**Cell-body (soma) proteome of human iPSC-derived glutamatergic neurons on porous membranes (1 to 216 of 4339)**

Immature glutamatergic forebrain neurons were made from human iPSCs by inducing NGN2 and grown for seven days on porous inserts whose underside was coated with laminin. Cell bodies stayed on the upper surface, from which they were rinsed off and collected. Neurites that grew through the pores were taken separately. The cells are unedited control clones from a CRISPR study of the schizophrenia risk gene ZNF804A.

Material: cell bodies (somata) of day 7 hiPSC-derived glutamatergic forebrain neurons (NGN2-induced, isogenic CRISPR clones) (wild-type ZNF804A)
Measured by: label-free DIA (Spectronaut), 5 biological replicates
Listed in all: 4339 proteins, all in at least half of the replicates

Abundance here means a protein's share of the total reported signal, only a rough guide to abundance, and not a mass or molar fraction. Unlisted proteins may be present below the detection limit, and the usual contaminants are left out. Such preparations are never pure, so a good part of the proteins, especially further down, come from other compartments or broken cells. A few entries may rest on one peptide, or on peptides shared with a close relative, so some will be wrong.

| gene name | protein | abundance (ppm) | known location |
| --- | --- | --- | --- |
| H2AZ1/H2AZ2 | Histone H2A.Z | 20000 | nucleus and chromosome |
| EEF1A1 | Elongation factor 1-alpha 1 | 16000 | cytoplasm and nucleus |
| TUBA1A | Tubulin alpha-1A chain | 15000 | cytoplasm and cytoskeleton |
| H2BC12/H2BC12L/H2BC5/… | Histone H2B type 1-K | 11000 | nucleus and chromosome |
| PRDX1 | Peroxiredoxin-1 | 10000 | cytoplasm and melanosome |
| TUBB | Tubulin beta chain | 9000 | cytoplasm and cytoskeleton |
| UBB | Polyubiquitin-B | 7600 |  |
| H4C1 | Histone H4 | 7500 | nucleus and chromosome |
| HNRNPA2B1 | Heterogeneous nuclear ribonucleoproteins A2/B1 | 7100 | nucleus and nucleoplasm |
| INA | Alpha-internexin | 7100 |  |
| ATP5F1B | ATP synthase F(1) complex subunit beta, mitochondrial | 7000 | mitochondrion |
| TUBB4B | Tubulin beta-4B chain | 6500 | cytoplasm and cytoskeleton |
| TUBB2B | Tubulin beta-2B chain | 5700 | cytoplasm and cytoskeleton |
| PDIA3 | Protein disulfide-isomerase A3 | 5600 | endoplasmic reticulum and melanosome |
| HSPA8 | Heat shock cognate 71 kDa protein | 5600 | cytoplasm and melanosome |
| SFPQ | Splicing factor, proline- and glutamine-rich | 5300 | nucleus and cytoplasm |
| ATP5F1A | ATP synthase F(1) complex subunit alpha, mitochondrial | 5300 | mitochondrion and cell membrane |
| ACTB/ACTG1 | Actin, cytoplasmic 1 | 5200 | cytoplasm and cytoskeleton |
| NCL | Nucleolin | 5100 | nucleus and nucleolus |
| GAPDH | Glyceraldehyde-3-phosphate dehydrogenase | 5100 | cytoplasm and cytosol |
| HSP90AA1 | Heat shock protein HSP 90-alpha | 5000 | nucleus and cytoplasm |
| HSP90B1 | Endoplasmin | 4800 | endoplasmic reticulum and sarcoplasmic reticulum lumen |
| NEFM | Neurofilament medium polypeptide | 4400 | cytoplasm and cytoskeleton |
| HNRNPM | Heterogeneous nuclear ribonucleoprotein M | 4400 | nucleus and nucleolus |
| YWHAE | 14-3-3 protein epsilon | 4300 | nucleus and cytoplasm |
| H3-7 | Histone H3-7 | 4200 | nucleus and chromosome |
| HNRNPU | Heterogeneous nuclear ribonucleoprotein U | 4200 | nucleus and chromosome |
| DPYSL3 | Dihydropyrimidinase-related protein 3 | 4100 | cytoplasm and cell projection |
| DDX39B | Spliceosome RNA helicase DDX39B | 4000 | nucleus and cytoplasm |
| CTSD | Cathepsin D | 3900 | lysosome and melanosome |
| LMNB1 | Lamin-B1 | 3800 | nucleus |
| PLD3 | 5'-3' exonuclease PLD3 | 3700 | endoplasmic reticulum and lysosome |
| TUBB2A | Tubulin beta-2A chain | 3600 | cytoplasm and cytoskeleton |
| HNRNPD | Heterogeneous nuclear ribonucleoprotein D0 | 3500 | nucleus and cytoplasm |
| PKM | Pyruvate kinase PKM | 3400 | cytoplasm and nucleus |
| LDHB | L-lactate dehydrogenase B chain | 3400 | cytoplasm and mitochondrion |
| HNRNPA1 | Heterogeneous nuclear ribonucleoprotein A1 | 3300 |  |
| NPM1 | Nucleophosmin | 3200 | nucleus and nucleolus |
| HNRNPK | Heterogeneous nuclear ribonucleoprotein K | 3100 | cytoplasm and nucleus |
| H2AC20/H2AC18 | Histone H2A type 2-C | 3100 | nucleus and chromosome |
| YWHAG | 14-3-3 protein gamma | 3100 | cytoplasm and cytosol |
| CKB | Creatine kinase B-type | 3000 | cytoplasm and cytosol |
| NEFL | Neurofilament light polypeptide | 3000 | cell projection and axon |
| SRSF6 | Serine/arginine-rich splicing factor 6 | 3000 | nucleus |
| TUBB3 | Tubulin beta-3 chain | 2900 | cytoplasm and cytoskeleton |
| KHDRBS3 | KH domain-containing, RNA-binding, signal transduction-associated protein 3 | 2900 | nucleus |
| HNRNPC | Heterogeneous nuclear ribonucleoproteins C1/C2 | 2900 | nucleus |
| KHSRP | Far upstream element-binding protein 2 | 2800 | nucleus and cytoplasm |
| SUMO3/SUMO2/SUMO4 | Small ubiquitin-related modifier 3 | 2800 | cytoplasm and nucleus |
| CRMP1 | Dihydropyrimidinase-related protein 1 | 2700 | cytoplasm and cytoskeleton |
| HSP90AB1 | Heat shock protein HSP 90-beta | 2600 | cytoplasm and melanosome |
| SRSF3 | Serine/arginine-rich splicing factor 3 | 2600 | nucleus and cytoplasm |
| CCDC183 | Coiled-coil domain-containing protein 183 | 2600 |  |
| RPSA | Small ribosomal subunit protein uS2 | 2600 | cell membrane and cytoplasm |
| ACTBL2 | Beta-actin-like protein 2 | 2500 | cytoplasm and cytoskeleton |
| HNRNPH1 | Heterogeneous nuclear ribonucleoprotein H | 2500 | nucleus and nucleoplasm |
| RAN | GTP-binding nuclear protein Ran | 2500 | nucleus and cytoplasm |
| FUS | RNA-binding protein FUS | 2400 | nucleus |
| ANXA5 | Annexin A5 | 2400 |  |
| VDAC2 | Non-selective voltage-gated ion channel VDAC2 | 2400 | mitochondrion and membrane |
| RBMX | RNA-binding motif protein, X chromosome | 2400 | nucleus |
| HSPD1 | 60 kDa heat shock protein, mitochondrial | 2400 | mitochondrion |
| ALDOA | Fructose-bisphosphate aldolase A | 2400 | cytoplasm and myofibril |
| DHX9 | ATP-dependent RNA helicase A | 2300 | nucleus and nucleoplasm |
| DNAH8 | Dynein axonemal heavy chain 8 | 2300 | cytoplasm and cytoskeleton |
| MATR3 | Matrin-3 | 2200 | nucleus |
| DPYSL2 | Dihydropyrimidinase-related protein 2 | 2100 |  |
| WAS | Actin nucleation-promoting factor WAS | 2100 | cytoplasm and cytoskeleton |
| PRDX5 | Peroxiredoxin-5, mitochondrial | 2100 | mitochondrion and cytoplasm |
| RPS3 | Small ribosomal subunit protein uS3 | 2000 | cytoplasm and nucleus |
| ELAVL4 | ELAV-like protein 4 | 2000 | cytoplasm and perikaryon |
| SRSF1 | Serine/arginine-rich splicing factor 1 | 2000 | cytoplasm and nucleus |
| IDH1 | Isocitrate dehydrogenase [NADP] cytoplasmic | 2000 | cytoplasm and cytosol |
| RALY | RNA-binding protein Raly | 2000 | nucleus |
| VCP | Transitional endoplasmic reticulum ATPase | 2000 | cytoplasm and cytosol |
| PRPH | Peripherin | 2000 | cytoplasm and cytoskeleton |
| YWHAZ | 14-3-3 protein zeta/delta | 2000 | cytoplasm and melanosome |
| HSPA5 | Endoplasmic reticulum chaperone BiP | 1900 | endoplasmic reticulum and melanosome |
| EEF2 | Elongation factor 2 | 1800 | cytoplasm and nucleus |
| H1-4/H1-3/H1-2 | Histone H1.4 | 1800 | nucleus and chromosome |
| RPL27A | Large ribosomal subunit protein uL15 | 1800 | cytoplasm |
| IGF2BP1 | Insulin-like growth factor 2 mRNA-binding protein 1 | 1800 | nucleus and cytoplasm |
| XRCC6 | X-ray repair cross-complementing protein 6 | 1800 | nucleus and chromosome |
| ILF2 | Interleukin enhancer-binding factor 2 | 1800 | nucleus and nucleolus |
| RAB7A | Ras-related protein Rab-7a | 1800 | cytoplasmic vesicle and phagosome membrane |
| APMAP | Adipocyte plasma membrane-associated protein | 1700 | membrane |
| SLC25A5 | ADP/ATP translocase 2 | 1700 | mitochondrion and membrane |
| STMN1 | Stathmin | 1700 | cytoplasm and cytoskeleton |
| EEF1G | Elongation factor 1-gamma | 1700 |  |
| SRSF7 | Serine/arginine-rich splicing factor 7 | 1700 | nucleus and cytoplasm |
| CFL1 | Cofilin-1 | 1700 | nucleus and cytoplasm |
| EFTUD2 | 116 kDa U5 small nuclear ribonucleoprotein component | 1600 | nucleus |
| PGD | 6-phosphogluconate dehydrogenase, decarboxylating | 1600 | cytoplasm |
| CCT8 | T-complex protein 1 subunit theta | 1600 | cytoplasm and cytoskeleton |
| TKT | Transketolase | 1600 |  |
| UPF2 | Regulator of nonsense transcripts 2 | 1500 | cytoplasm and perinuclear region |
| UBA1 | Ubiquitin-like modifier-activating enzyme 1 | 1500 | cytoplasm and mitochondrion |
| MAP1B | Microtubule-associated protein 1B | 1500 | cytoplasm and cytoskeleton |
| WDR87 | WD repeat-containing protein 87 | 1500 |  |
| HSPA9 | Stress-70 protein, mitochondrial | 1500 | mitochondrion and nucleus |
| MDH2 | Malate dehydrogenase, mitochondrial | 1500 | mitochondrion |
| RTN4 | Reticulon-4 | 1500 | endoplasmic reticulum and cell membrane |
| SRSF2 | Serine/arginine-rich splicing factor 2 | 1500 | nucleus and nucleoplasm |
| GANAB | Neutral alpha-glucosidase AB | 1500 | endoplasmic reticulum and Golgi |
| ATP1A3 | Sodium/potassium-transporting ATPase subunit alpha-3 | 1500 | cell membrane |
| PSMA7 | Proteasome subunit alpha type-7 | 1500 | cytoplasm and nucleus |
| PHB1 | Prohibitin 1 | 1500 | mitochondrion and nucleus |
| TRIM28 | Transcription intermediary factor 1-beta | 1400 | nucleus |
| RACK1 | Small ribosomal subunit protein RACK1 | 1400 | cell membrane and cytoplasm |
| PPIB | Peptidyl-prolyl cis-trans isomerase B | 1400 | virion and endoplasmic reticulum |
| FUBP1 | Far upstream element-binding protein 1 | 1400 | nucleus |
| YWHAB | 14-3-3 protein beta/alpha | 1400 | cytoplasm and melanosome |
| PLBD2 | Putative phospholipase B-like 2 | 1400 | lysosome |
| CCT7 | T-complex protein 1 subunit eta | 1400 | cytoplasm |
| PHB2 | Prohibitin-2 | 1400 | mitochondrion and cytoplasm |
| RPL12 | Large ribosomal subunit protein uL11 | 1400 | cytoplasm |
| SYNE1 | Nesprin-1 | 1400 | nucleus and cytoplasm |
| DDX17 | Probable ATP-dependent RNA helicase DDX17 | 1400 | nucleus and nucleolus |
| DDX5 | Probable ATP-dependent RNA helicase DDX5 | 1400 | nucleus and nucleolus |
| SNRPB | Small nuclear ribonucleoprotein-associated proteins B and B' | 1400 | cytoplasm and cytosol |
| HNRNPDL | Heterogeneous nuclear ribonucleoprotein D-like | 1400 | nucleus and cytoplasm |
| PFN1 | Profilin-1 | 1300 | cytoplasm and cytoskeleton |
| HNRNPR | Heterogeneous nuclear ribonucleoprotein R | 1300 | nucleus and microsome |
| CCT4 | T-complex protein 1 subunit delta | 1300 | cytoplasm and melanosome |
| EIF4A1 | Eukaryotic initiation factor 4A-I | 1300 | cytoplasm and perinuclear region |
| HK1 | Hexokinase-1 | 1300 | mitochondrion and cytoplasm |
| MAP1LC3B2/MAP1LC3B | Microtubule-associated protein 1 light chain 3 beta 2 | 1300 | cytoplasmic vesicle and autophagosome membrane |
| VDAC1 | Non-selective voltage-gated ion channel VDAC1 | 1300 | mitochondrion and cell membrane |
| HNRNPUL2 | Heterogeneous nuclear ribonucleoprotein U-like protein 2 | 1300 | nucleus |
| RPL11 | Large ribosomal subunit protein uL5 | 1300 | nucleus and nucleolus |
| ANP32A | Acidic leucine-rich nuclear phosphoprotein 32 family member A | 1300 | nucleus and cytoplasm |
| CS | Citrate synthase | 1300 |  |
| CCT6A | T-complex protein 1 subunit zeta | 1300 | cytoplasm |
| SNRPD3 | Small nuclear ribonucleoprotein Sm D3 | 1300 | cytoplasm and cytosol |
| RBM14 | RNA-binding protein 14 | 1300 | nucleus and nucleolus |
| SET | Protein SET | 1300 | cytoplasm and cytosol |
| MARCKS | Myristoylated alanine-rich C-kinase substrate | 1200 | cell membrane and cytoplasm |
| CLTC | Clathrin heavy chain 1 | 1200 | cytoplasmic vesicle membrane and membrane |
| HYOU1 | Hypoxia up-regulated protein 1 | 1200 | endoplasmic reticulum |
| ACTA2 | Actin, aortic smooth muscle | 1200 | cytoplasm and cytoskeleton |
| TCP1 | T-complex protein 1 subunit alpha | 1200 | cytoplasm and cytosol |
| STIP1 | Stress-induced-phosphoprotein 1 | 1200 | cytoplasm and nucleus |
| STMN2 | Stathmin-2 | 1200 | cytoplasm and perinuclear region |
| ST13 | Hsc70-interacting protein | 1200 | cytoplasm |
| PRDX3 | Thioredoxin-dependent peroxide reductase, mitochondrial | 1200 | mitochondrion and cytoplasm |
| TALDO1 | Transaldolase | 1200 | nucleus and cytoplasm |
| SAFB | Scaffold attachment factor B1 | 1200 | nucleus |
| PRDX2 | Peroxiredoxin-2 | 1200 | cytoplasm |
| GOT2 | Aspartate aminotransferase, mitochondrial | 1200 | mitochondrion and cell membrane |
| DYNC1H1 | Cytoplasmic dynein 1 heavy chain 1 | 1200 | cytoplasm and cytoskeleton |
| FAM50A | Protein FAM50A | 1200 | nucleus |
| TUFM | Elongation factor Tu, mitochondrial | 1200 | mitochondrion |
| U2AF2 | Splicing factor U2AF 65 kDa subunit | 1200 | nucleus |
| SF3B3 | Splicing factor 3B subunit 3 | 1200 | nucleus |
| H2BC20P/H2BC19P | Putative histone H2B type 2-C | 1100 | nucleus and chromosome |
| CIRBP | Cold-inducible RNA-binding protein | 1100 |  |
| CCT5 | T-complex protein 1 subunit epsilon | 1100 | cytoplasm and cytoskeleton |
| PDHA1 | Pyruvate dehydrogenase E1 component subunit alpha, somatic form, mitochondrial | 1100 | mitochondrion |
| ILF3 | Interleukin enhancer-binding factor 3 | 1100 | nucleus and nucleolus |
| PDIA4 | Protein disulfide-isomerase A4 | 1100 | endoplasmic reticulum and melanosome |
| PSMA4 | Proteasome subunit alpha type-4 | 1100 | cytoplasm and nucleus |
| ADH5 | Alcohol dehydrogenase class-3 | 1100 | cytoplasm |
| PSPC1 | Paraspeckle component 1 | 1100 | nucleus and nucleolus |
| RAB6B | Ras-related protein Rab-6B | 1100 | Golgi and endoplasmic reticulum |
| SLC25A3 | Solute carrier family 25 member 3 | 1100 | mitochondrion |
| PABPC1 | Polyadenylate-binding protein 1 | 1100 | cytoplasm and stress granule |
| ANXA2 | Annexin A2 | 1100 | secreted and extracellular space |
| RPLP0 | Large ribosomal subunit protein uL10 | 1000 | nucleus and cytoplasm |
| ELAVL1 | ELAV-like protein 1 | 1000 | cytoplasm and nucleus |
| PSMA1 | Proteasome subunit alpha type-1 | 1000 | cytoplasm and nucleus |
| ERP29 | Endoplasmic reticulum resident protein 29 | 1000 | endoplasmic reticulum and melanosome |
| NME1-NME2 | Nucleoside diphosphate kinase | 1000 |  |
| SARNP | SAP domain-containing ribonucleoprotein | 1000 | nucleus |
| ATP5PO | ATP synthase peripheral stalk subunit OSCP, mitochondrial | 1000 | mitochondrion |
| XRCC5 | X-ray repair cross-complementing protein 5 | 1000 | nucleus and nucleolus |
| ACOT7 | Cytosolic acyl coenzyme A thioester hydrolase | 1000 | cytoplasm and cytosol |
| CLIC1 | Chloride intracellular channel protein 1 | 1000 | nucleus and cytoplasm |
| YWHAH | 14-3-3 protein eta | 1000 |  |
| CAPN2 | Calpain-2 catalytic subunit | 1000 | cytoplasm and cell membrane |
| CPSF6 | Cleavage and polyadenylation specificity factor subunit 6 | 1000 | nucleus and nucleoplasm |
| DAAM2 | Disheveled-associated activator of morphogenesis 2 | 1000 |  |
| DLST | Dihydrolipoyllysine-residue succinyltransferase component of 2-oxoglutarate dehydrogenase complex, mitochondrial | 1000 | mitochondrion and nucleus |
| PA2G4 | Proliferation-associated protein 2G4 | 1000 | cytoplasm and nucleus |
| RPL22 | Large ribosomal subunit protein eL22 | 990 | cytoplasm |
| EEF1B2 | Elongation factor 1-beta | 990 |  |
| HSPE1 | 10 kDa heat shock protein, mitochondrial | 990 | mitochondrion |
| GNS | N-acetylglucosamine-6-sulfatase | 990 | lysosome |
| RAB11B | Ras-related protein Rab-11B | 980 | recycling endosome membrane and cytoplasmic vesicle |
| RSF1 | Remodeling and spacing factor 1 | 970 | nucleus |
| P4HB | Protein disulfide-isomerase | 970 | endoplasmic reticulum and melanosome |
| LRPPRC | Leucine-rich PPR motif-containing protein, mitochondrial | 970 | mitochondrion and nucleus |
| DCX | Neuronal migration protein doublecortin | 970 | cytoplasm and cell projection |
| NES | Nestin | 960 |  |
| CCT2 | T-complex protein 1 subunit beta | 950 | cytoplasm |
| PAFAH1B3 | Platelet-activating factor acetylhydrolase IB subunit alpha1 | 950 | cytoplasm |
| RAD23B | UV excision repair protein RAD23 homolog B | 950 | nucleus and cytoplasm |
| SUB1 | Activated RNA polymerase II transcriptional coactivator p15 | 950 | nucleus |
| EIF4A3 | Eukaryotic initiation factor 4A-III | 930 | nucleus and cytoplasm |
| DDAH2 | Putative hydrolase DDAH2 | 930 | cytoplasm and mitochondrion |
| CCT3 | T-complex protein 1 subunit gamma | 930 | cytoplasm |
| PSAP | Prosaposin | 930 | lysosome and secreted |
| PRKCSH | Glucosidase 2 subunit beta | 920 |  |
| AKR1B1 | Aldo-keto reductase family 1 member B1 | 920 | cytoplasm |
| KHDRBS1 | KH domain-containing, RNA-binding, signal transduction-associated protein 1 | 920 | nucleus and cytoplasm |
| ANP32B | Acidic leucine-rich nuclear phosphoprotein 32 family member B | 920 | nucleus and cytoplasm |
| H1-5 | Histone H1.5 | 910 | nucleus and chromosome |
| SRSF11 | Serine/arginine-rich splicing factor 11 | 910 | nucleus |
| PDIA6 | Protein disulfide-isomerase A6 | 910 | endoplasmic reticulum and cell membrane |
| UBE2N | Ubiquitin-conjugating enzyme E2 N | 910 | nucleus and cytoplasm |
| NONO | Non-POU domain-containing octamer-binding protein | 900 | nucleus and nucleolus |
| LDHA | L-lactate dehydrogenase A chain | 900 | cytoplasm |
| ENO1 | Alpha-enolase | 890 | cytoplasm and cell membrane |
| RPS25 | Small ribosomal subunit protein eS25 | 890 | cytoplasm |
| MACROH2A1 | Core histone macro-H2A.1 | 880 | nucleus and chromosome |
| MDH1 | Malate dehydrogenase, cytoplasmic | 880 | cytoplasm and cytosol |
| ACADM | Medium-chain specific acyl-CoA dehydrogenase, mitochondrial | 870 | mitochondrion |

Compared with a neurite preparation, this fraction is rich in nuclear proteins. Histones H2A.Z, H2B, H4 and H3 rank near the top, alongside hnRNPs, SFPQ, nucleolin, nucleophosmin and lamin B1. Cytoskeletal and neurofilament proteins are still prominent. The replicates are repeat cultures of two unedited clones derived from a single donor line, not separate individuals.